## Serum organic acids and fatty acids in male race walkers 3 hours after a race walk versus before

Male student race-walking athletes gave serum fasting before a race walk in the morning and again 3 hours after it, in the early afternoon. A targeted LC-MS/MS panel measured organic acids, sugars, sugar acids and short- and medium-chain fatty acids. The recovery sample was not collected fasting, so food eaten after exercise is part of the comparison.

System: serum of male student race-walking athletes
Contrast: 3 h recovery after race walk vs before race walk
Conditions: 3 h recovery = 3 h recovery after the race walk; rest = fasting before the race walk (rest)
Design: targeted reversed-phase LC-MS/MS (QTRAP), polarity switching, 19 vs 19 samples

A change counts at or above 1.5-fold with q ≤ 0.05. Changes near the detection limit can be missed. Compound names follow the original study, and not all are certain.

Of 63 compounds compared, 4 were higher and 2 lower in “3 h recovery” than in “rest”.

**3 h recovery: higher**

| Compound | Fold |
| --- | --- |
| Galactaric acid | 10× |
| Gluconic acid | 1.9× |
| Ribonic acid | 1.8× |
| Oxalic acid | 1.5× |

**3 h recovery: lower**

| Compound | Fold |
| --- | --- |
| Capric acid | 2.8× |
| Caprylic acid | 2.3× |

Galactaric (mucic) acid rises about tenfold; it is largely derived from dietary galactose and pectin, so a post-exercise meal is a likely source. Gluconic, ribonic and oxalic acid also rise, while the medium-chain fatty acids capric and caprylic acid fall.